DNM1L Dynamin-1-like protein, Macaca mulatta

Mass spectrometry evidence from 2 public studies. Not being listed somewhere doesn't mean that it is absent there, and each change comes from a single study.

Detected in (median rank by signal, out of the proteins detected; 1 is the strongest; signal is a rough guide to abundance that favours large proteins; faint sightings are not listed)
frontal pole  no. 350 of 6000 (1 study)
supramarginal gyrus  no. 420 of 6200 (1 study)
superior temporal gyrus  no. 420 of 6000 (1 study)
hippocampus  no. 420 of 5800 (1 study)
pituitary gland  no. 480 of 7200 (1 study)
hypothalamus  no. 450 of 6100 (1 study)
entorhinal cortex  no. 240 of 1300 (1 study)
kidney  no. 590 of 5900 (1 study)
primary visual cortex  no. 350 of 1200 (1 study)
aortic arch  no. 810 of 4800 (1 study)
dorsolateral prefrontal cortex  no. 380 of 1100 (1 study)
heart  no. 750 of 3300 (1 study)
adrenal gland  no. 1200 of 7100 (1 study)
stomach  no. 1100 of 6600 (1 study)
carotid artery  no. 950 of 4500 (1 study)
cecum  no. 1200 of 6500 (1 study)
skin of back  no. 1100 of 5300 (1 study)
ileocecum  no. 1100 of 5300 (1 study)
thyroid gland  no. 1200 of 5000 (1 study)
duodenum  no. 1300 of 5900 (1 study)
femoral vein  no. 1000 of 3300 (1 study)
fallopian tube  no. 1500 of 6400 (1 study)
ovary  no. 1200 of 4400 (1 study)
uterus  no. 1400 of 4800 (1 study)
pancreas  no. 1500 of 5300 (1 study)
skeletal muscle  no. 960 of 2000 (1 study)
thymus  no. 1800 of 6800 (1 study)
femoral artery  no. 1300 of 3500 (1 study)
spleen  no. 1800 of 6400 (1 study)
lung  no. 2000 of 6200 (1 study)
liver  no. 1900 of 4900 (1 study)
facial skin  no. 1800 of 3400 (1 study)